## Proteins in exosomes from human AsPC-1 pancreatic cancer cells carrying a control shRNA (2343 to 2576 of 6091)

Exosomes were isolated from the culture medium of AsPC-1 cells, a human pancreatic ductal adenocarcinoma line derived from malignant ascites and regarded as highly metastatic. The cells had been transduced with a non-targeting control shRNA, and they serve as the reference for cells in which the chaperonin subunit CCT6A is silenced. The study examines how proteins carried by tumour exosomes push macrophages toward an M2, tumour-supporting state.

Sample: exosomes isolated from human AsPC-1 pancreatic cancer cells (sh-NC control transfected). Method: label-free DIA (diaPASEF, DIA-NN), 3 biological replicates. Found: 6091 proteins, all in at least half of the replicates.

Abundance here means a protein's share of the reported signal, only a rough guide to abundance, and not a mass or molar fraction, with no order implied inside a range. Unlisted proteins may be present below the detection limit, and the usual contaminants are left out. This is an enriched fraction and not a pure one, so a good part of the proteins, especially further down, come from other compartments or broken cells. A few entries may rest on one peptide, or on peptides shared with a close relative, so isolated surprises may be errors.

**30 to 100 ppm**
• ABHD14B (Putative protein-lysine deacylase ABHD14B)
• ABI2 (Abl interactor 2)
• ADAP1 (Arf-GAP with dual PH domain-containing protein 1)
• ADGRB1 (Adhesion G protein-coupled receptor B1)
• AGR2 (Anterior gradient protein 2 homolog)
• AIP (AH receptor-interacting protein)
• ALDH8A1 (2-aminomuconic semialdehyde dehydrogenase)
• ALG2 (Alpha-1,3/1,6-mannosyltransferase ALG2)
• ANKRD44 (Serine/threonine-protein phosphatase 6 regulatory ankyrin repeat subunit B)
• APEH (Acylamino-acid-releasing enzyme)
• APPL1 (DCC-interacting protein 13-alpha)
• ARHGAP12 (Rho GTPase-activating protein 12)
• ARHGAP31 (Rho GTPase-activating protein 31)
• ARHGAP4 (Rho GTPase-activating protein 4)
• ARHGEF39 (Rho guanine nucleotide exchange factor 39)
• ARHGEF7 (Rho guanine nucleotide exchange factor 7)
• ARIH1 (E3 ubiquitin-protein ligase ARIH1)
• ARL1 (ADP-ribosylation factor-like protein 1)
• ARMC8 (Armadillo repeat-containing protein 8)
• ASB6 (Ankyrin repeat and SOCS box protein 6)
• ASPSCR1 (Tether containing UBX domain for GLUT4)
• ATP13A3 (Polyamine-transporting ATPase 13A3)
• ATXN7L3B (Ataxin-7-like protein 3B)
• BAG3 (BAG family molecular chaperone regulator 3)
• BMS1 (Ribosome biogenesis protein BMS1 homolog)
• BOLA2 (BolA-like protein 2)
• CAMK2G (Calcium/calmodulin-dependent protein kinase type II subunit gamma)
• CAPN7 (Calpain-7)
• CASP7 (Caspase-7)
• CBL (E3 ubiquitin-protein ligase CBL)
• CCDC6 (Coiled-coil domain-containing protein 6)
• CCDC66 (Coiled-coil domain-containing protein 66)
• CCSER2 (Serine-rich coiled-coil domain-containing protein 2)
• CD84 (SLAM family member 5)
• CGAS (Cyclic GMP-AMP synthase)
• CKAP5 (Cytoskeleton-associated protein 5)
• CLCN7 (H(+)/Cl(-) exchange transporter 7)
• CLSTN1 (Calsyntenin-1)
• COPS8 (COP9 signalosome complex subunit 8)
• CPQ (Carboxypeptidase Q)
• CPSF2 (Cleavage and polyadenylation specificity factor subunit 2)
• CPSF4 (Cleavage and polyadenylation specificity factor subunit 4)
• CSNK1G3 (Casein kinase I isoform gamma-3)
• CTNNBL1 (Beta-catenin-like protein 1)
• CTU1 (Cytoplasmic tRNA 2-thiolation protein 1)
• CUL4A (Cullin-4A)
• DAP (Death-associated protein 1)
• DCTN4 (Dynactin subunit 4)
• DCXR (L-xylulose reductase)
• DDT (D-dopachrome decarboxylase)
• DHX16 (Pre-mRNA-splicing factor ATP-dependent RNA helicase DHX16)
• DHX58 (ATP-dependent RNA helicase DHX58)
• DLG1 (Disks large homolog 1)
• DNAJB6 (DnaJ homolog subfamily B member 6)
• DNAJC13 (DnaJ homolog subfamily C member 13)
• DNAJC6 (Auxilin)
• DNTTIP2 (Deoxynucleotidyltransferase terminal-interacting protein 2)
• DOCK11 (Dedicator of cytokinesis protein 11)
• DOK2 (Docking protein 2)
• DPM1 (Dolichol-phosphate mannosyltransferase subunit 1)
• DPP3 (Dipeptidyl peptidase 3)
• DPP9 (Dipeptidyl peptidase 9)
• DUS3L (tRNA-dihydrouridine(47) synthase [NAD(P)(+)]-like)
• DUSP23 (Dual specificity protein phosphatase 23)
• DUT (Deoxyuridine 5'-triphosphate nucleotidohydrolase, mitochondrial)
• EFEMP1 (EGF-containing fibulin-like extracellular matrix protein 1)
• EHBP1L1 (EH domain-binding protein 1-like protein 1)
• ELOA (Elongin-A)
• EMG1 (Ribosomal RNA small subunit methyltransferase NEP1)
• EML3 (Echinoderm microtubule-associated protein-like 3)
• ENPP4 (Bis(5'-adenosyl)-triphosphatase ENPP4)
• EPHX1 (Epoxide hydrolase 1)
• EPN1 (Epsin-1)
• ESF1 (ESF1 homolog)
• FABP1 (Fatty acid-binding protein, liver)
• FAHD2A (Oxaloacetate tautomerase FAHD2A, mitochondrial)
• FAM98B (Protein FAM98B)
• FGFR1 (Fibroblast growth factor receptor 1)
• FLOT1 (Flotillin-1)
• FMNL3 (Formin-like protein 3)
• GGA3 (ADP-ribosylation factor-binding protein GGA3)
• GIGYF2 (GRB10-interacting GYF protein 2)
• GK (Glycerol kinase)
• GLOD4 (Glyoxalase domain-containing protein 4)
• GLS (Glutaminase kidney isoform, mitochondrial)
• GLYR1 (Cytokine-like nuclear factor N-PAC)
• GNB3 (G protein subunit beta 3)
• GNL1 (Guanine nucleotide-binding protein-like 1)
• GPD1 (Glycerol-3-phosphate dehydrogenase [NAD(+)], cytoplasmic)
• GPS1 (COP9 signalosome complex subunit 1)
• GRPEL1 (GrpE protein homolog 1, mitochondrial)
• GSK3A (Glycogen synthase kinase-3 alpha)
• H1-10 (Histone H1.10)
• HERC1 (Probable E3 ubiquitin-protein ligase HERC1)
• HERC4 (Probable E3 ubiquitin-protein ligase HERC4)
• HK1 (Hexokinase-1)
• HS1BP3 (HCLS1-binding protein 3)
• HSPA13 (Heat shock 70 kDa protein 13)
• HTATIP2 (Protein HTATIP2)
• HTATSF1 (17S U2 SnRNP complex component HTATSF1)
• IFI16 (Gamma-interferon-inducible protein 16)
• IFIT1 (Antiviral innate immune response effector IFIT1)
• IL10RB (Interleukin-10 receptor subunit beta)
• INPPL1 (Phosphatidylinositol 3,4,5-trisphosphate 5-phosphatase 2)
• INTS3 (Integrator complex subunit 3)
• IPO9 (Importin-9)
• ISOC1 (Isochorismatase domain-containing protein 1)
• ITGA2B (Integrin alpha-IIb)
• KHDC4 (KH homology domain-containing protein 4)
• KIF4A (Chromosome-associated kinesin KIF4A)
• KPNA2 (Importin subunit alpha-1)
• LRPPRC (Leucine-rich PPR motif-containing protein, mitochondrial)
• LSM4 (U6 snRNA-associated Sm-like protein LSm4)
• LYAR (Cell growth-regulating nucleolar protein)
• MANF (Mesencephalic astrocyte-derived neurotrophic factor)
• MAPK9 (Mitogen-activated protein kinase 9)
• MBLAC2 (Acyl-coenzyme A thioesterase MBLAC2)
• MCMBP (Mini-chromosome maintenance complex-binding protein)
• MED18 (Mediator of RNA polymerase II transcription subunit 18)
• MED4 (Mediator of RNA polymerase II transcription subunit 4)
• MEF2D (Myocyte-specific enhancer factor 2D)
• MLF2 (Myeloid leukemia factor 2)
• MPHOSPH10 (U3 small nucleolar ribonucleoprotein protein MPP10)
• MRPS31 (Small ribosomal subunit protein mS31)
• MTOR (Serine/threonine-protein kinase mTOR)
• MX1 (Interferon-induced GTP-binding protein Mx1)
• MYO5A (Unconventional myosin-Va)
• MYO5B (Unconventional myosin-Vb)
• MYO6 (Unconventional myosin-VI)
• NAA35 (N-alpha-acetyltransferase 35, NatC auxiliary subunit)
• NDUFA13 (NADH dehydrogenase [ubiquinone] 1 alpha subcomplex subunit 13)
• NDUFA4 (Cytochrome c oxidase subunit NDUFA4)
• NECTIN2 (Nectin-2)
• NFKB2 (Nuclear factor NF-kappa-B p100 subunit)
• NFXL1 (NF-X1-type zinc finger protein NFXL1)
• NHP2 (H/ACA ribonucleoprotein complex subunit 2)
• NLE1 (Notchless protein homolog 1)
• NT5C2 (Cytosolic purine 5'-nucleotidase)
• NUP54 (Nucleoporin p54)
• OAT (Ornithine aminotransferase, mitochondrial)
• OTULIN (Ubiquitin thioesterase otulin)
• P2RX4 (P2X purinoceptor 4)
• PDAP1 (28 kDa heat- and acid-stable phosphoprotein)
• PDCD10 (Programmed cell death protein 10)
• PDCL3 (Phosducin-like protein 3)
• PDE12 (2',5'-phosphodiesterase 12)
• PGA4 (Pepsin A-4)
• PGM2 (Phosphopentomutase)
• PIP4P1 (Type 1 phosphatidylinositol 4,5-bisphosphate 4-phosphatase)
• PMVK (Phosphomevalonate kinase)
• POLE3 (DNA polymerase epsilon subunit 3)
• POLR1D (DNA-directed RNA polymerases I and III subunit RPAC2)
• POLR2H (DNA-directed RNA polymerases I, II, and III subunit RPABC3)
• POLR2K (DNA-directed RNA polymerases I, II, and III subunit RPABC4)
• PPFIBP1 (Liprin-beta-1)
• PPP5C (Serine/threonine-protein phosphatase 5)
• PRCP (Lysosomal Pro-X carboxypeptidase)
• PROSER3 (Proline and serine rich 3)
• PSMB3 (Proteasome subunit beta type-3)
• PSMD5 (26S proteasome non-ATPase regulatory subunit 5)
• PTGER4 (Prostaglandin E2 receptor EP4 subtype)
• PTGR2 (Prostaglandin reductase 2)
• PTP4A2 (Protein tyrosine phosphatase type IVA 2)
• PUS10 (tRNA pseudouridine synthase Pus10)
• RAB3IL1 (Guanine nucleotide exchange factor for Rab-3A)
• RAB7B (Ras-related protein Rab-7b)
• RABL3 (Rab-like protein 3)
• RALBP1 (RalA-binding protein 1)
• RANBP9 (Ran-binding protein 9)
• RBM15 (RNA-binding protein 15)
• RBM26 (RNA-binding protein 26)
• RECK (Reversion-inducing cysteine-rich protein with Kazal motifs)
• RETN (Resistin)
• RNASET2 (Ribonuclease T2)
• RPL26L1 (Ribosomal protein uL24-like)
• RRP12 (RRP12-like protein)
• RSL1D1 (Ribosomal L1 domain-containing protein 1)
• RSRC1 (Serine/Arginine-related protein 53)
• RTN3 (Reticulon-3)
• SCFD1 (Sec1 family domain-containing protein 1)
• SCYL1 (N-terminal kinase-like protein)
• SEC62 (Translocation protein SEC62)
• SERPINB8 (Serpin B8)
• SH3PXD2B (SH3 and PX domain-containing protein 2B)
• SIRPA (Tyrosine-protein phosphatase non-receptor type substrate 1)
• SLC16A1 (Monocarboxylate transporter 1)
• SMAD2 (Mothers against decapentaplegic homolog 2)
• SNW1 (SNW domain-containing protein 1)
• SPAG9 (C-Jun-amino-terminal kinase-interacting protein 4)
• SPCS2 (Signal peptidase complex subunit 2)
• SPOUT1 (28S rRNA (uridine-N(3))-methyltransferase)
• SUGT1 (Protein SGT1 homolog)
• SUPT6H (Transcription elongation factor SPT6)
• SYMPK (Symplekin)
• SYNE2 (Nesprin-2)
• TBCD (Tubulin-specific chaperone D)
• TBRG4 (FAST kinase domain-containing protein 4)
• TES (Testin)
• TGOLN2 (Trans-Golgi network integral membrane protein 2)
• THOC2 (THO complex subunit 2)
• THOC3 (THO complex subunit 3)
• THOC6 (THO complex subunit 6)
• TMA7B (Translation machinery-associated protein 7B)
• TNIP1 (TNFAIP3-interacting protein 1)
• TRAPPC11 (Trafficking protein particle complex subunit 11)
• TRAPPC6A (Trafficking protein particle complex subunit 6A)
• TRIM32 (E3 ubiquitin-protein ligase TRIM32)
• TRMT61A (tRNA (adenine(58)-N(1))-methyltransferase catalytic subunit TRMT61A)
• TRPV2 (Transient receptor potential cation channel subfamily V member 2)
• TSEN34 (tRNA-splicing endonuclease subunit Sen34)
• TXNDC17 (Thioredoxin domain-containing protein 17)
• TXNRD1 (Thioredoxin reductase 1, cytoplasmic)
• UBAP2L (Ubiquitin-associated protein 2-like)
• UBE2E1 (Ubiquitin-conjugating enzyme E2 E1)
• UBE2K (Ubiquitin-conjugating enzyme E2 K)
• UBE3A (Ubiquitin-protein ligase E3A)
• UGGT1 (UDP-glucose:glycoprotein glucosyltransferase 1)
• UQCRFS1 (Cytochrome b-c1 complex subunit Rieske, mitochondrial)
• USP10 (Ubiquitin carboxyl-terminal hydrolase 10)
• UTP15 (U3 small nucleolar RNA-associated protein 15 homolog)
• VAPB (Vesicle-associated membrane protein-associated protein B/C)
• VPS45 (Vacuolar protein sorting-associated protein 45)
• VPS53 (Vacuolar protein sorting-associated protein 53 homolog)
• WASHC4 (WASH complex subunit 4)
• WASHC5 (WASH complex subunit 5)
• WBP11 (WW domain-binding protein 11)
• WDR45B (WD repeat domain phosphoinositide-interacting protein 3)
• WDR48 (WD repeat-containing protein 48)
• WDR74 (WD repeat-containing protein 74)
• WDR81 (WD repeat-containing protein 81)
• ZC3H18 (Zinc finger CCCH domain-containing protein 18)
• ZC3H4 (Zinc finger CCCH domain-containing protein 4)
• ZCCHC17 (Zinc finger CCHC domain-containing protein 17)
• ZNF622 (Cytoplasmic 60S subunit biogenesis factor ZNF622)